TCDM_00598 – Proteasome alpha 7 subunit, Trypanosoma cruzi

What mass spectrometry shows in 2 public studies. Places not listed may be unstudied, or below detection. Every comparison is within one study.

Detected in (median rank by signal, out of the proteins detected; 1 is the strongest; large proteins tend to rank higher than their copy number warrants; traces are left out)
cultured cells  no. 230 of 3400 (2 studies, 220 to 240)
cultured cells (Trypanosoma cruzi with Rattus norvegicus)  no. 400 of 3100 (1 study)

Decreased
Trypanosoma cruzi Sylvio X10 amastigotes purified from infected H9-C2 cardiomyocyte cultures vs Trypanosoma cruzi Sylvio X10 epimastigotes from axenic culture | amastigotes vs epimastigotes | 1.4x (n=4)
Trypanosoma cruzi Sylvio X10 cell culture-derived trypomastigotes from infected H9-C2 cardiomyocyte cultures vs Trypanosoma cruzi Sylvio X10 epimastigotes from axenic culture | cell-derived trypomastigotes vs epimastigotes | 1.5x (n=4)